**perilipin-5 isoform X1 (XP_020932442.1) in Sus scrofa**

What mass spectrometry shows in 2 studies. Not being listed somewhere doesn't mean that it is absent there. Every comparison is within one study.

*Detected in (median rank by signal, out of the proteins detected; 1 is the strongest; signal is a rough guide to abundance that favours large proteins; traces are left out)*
skeletal muscle (thigh)  #830 of 1700 (1 study)
skeletal muscle  #760 of 1400 (1 study)
skeletal muscle (upper arm)  #980 of 1600 (1 study)

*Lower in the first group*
DMD exon 52 deletion vs wild type, younger than 1 week, in skeletal muscle of domestic pigs: 2.3× (n=4)